# Lsm14a (LSM14A mRNA processing body assembly factor), Rattus norvegicus

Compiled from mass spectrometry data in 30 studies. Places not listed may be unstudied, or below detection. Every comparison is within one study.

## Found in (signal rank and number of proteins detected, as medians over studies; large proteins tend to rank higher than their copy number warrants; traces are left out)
  primitive heart tube — rank 1100 of 7100 (1 study)
  heart primordium — rank 1100 of 7200 (1 study)
  oligodendrocyte precursor cells — rank 1500 of 3400 (1 study)
  frontal cortex — rank 1900 of 4800 (1 study)
  cultured neuronal cells — rank 2200 of 6300 (1 study)
  INS-1E cells — rank 2300 of 6300 (2 studies, 1500 to 3100)
  R28 cells — rank 2000 of 4200 (1 study)
  bone marrow mesenchymal stromal cells — rank 2700 of 7300 (1 study)
  thymus — rank 2000 of 3800 (1 study)
  INS-1 cells — rank 2300 of 5000 (1 study)
  submandibular gland — rank 2300 of 4700 (1 study)
  trigeminal ganglion — rank 2400 of 4800 (1 study)
  hippocampus — rank 3100 of 8000 (3 studies, 2700 to 3700)
  PC12 cells — rank 2100 of 3600 (1 study)
  atrial cardiomyocytes — rank 2400 of 4400 (1 study)
  NR8383 cells — rank 2900 of 6000 (1 study)
  medial prefrontal cortex — rank 2500 of 4500 (1 study)
  RCS cells — rank 2300 of 3400 (1 study)
  liver — rank 3100 of 5900 (2 studies, 2400 to 3800)
  neurointermediate lobe of pituitary — rank 3500 of 7400 (2 studies, 3000 to 4000)
  kidney tubules — rank 3600 of 5900 (1 study)
  nucleus accumbens — rank 3700 of 5900 (2 studies, 2400 to 5000)
  left ventricle — rank 3600 of 5400 (1 study)
  left atrium — rank 3800 of 5600 (1 study)
  right atrium — rank 3800 of 5700 (1 study)
  glomerulus — rank 4000 of 6200 (1 study)

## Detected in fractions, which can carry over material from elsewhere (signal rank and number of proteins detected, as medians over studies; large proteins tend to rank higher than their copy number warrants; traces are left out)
  L6 myoblasts, membranes — rank 330 of 6200 (1 study)
  INS-1E cells, membranes — rank 2700 of 9300 (1 study)

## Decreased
  angiotumoroids of primary rat breast tumor cells co-cultured with adipose-derived microvascular fragments in low-attachment culture vs spheroids of rat adipose-derived microvascular fragments grown in low-attachment culture; angiotumoroid (tumor cells plus microvascular fragments) vs microvascular fragment spheroid: 1.7-fold (n=4)
  membrane-enriched fraction of rat L6 myoblast cell line differentiated into myotubes; 3 days of differentiation vs undifferentiated myoblasts: 1.5-fold (n=3)
  membrane-enriched fraction of rat L6 myoblast cell line differentiated into myotubes; 7-day myotubes vs undifferentiated myoblasts: 1.7-fold (n=3)

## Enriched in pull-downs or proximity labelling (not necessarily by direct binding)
  streptavidin pull-downs of biotinylated proteins from neonatal rat ventricular cardiomyocytes expressing BioID2; Cypher-BioID2 pull-down vs BioID2 alone: 7.9-fold (n=3)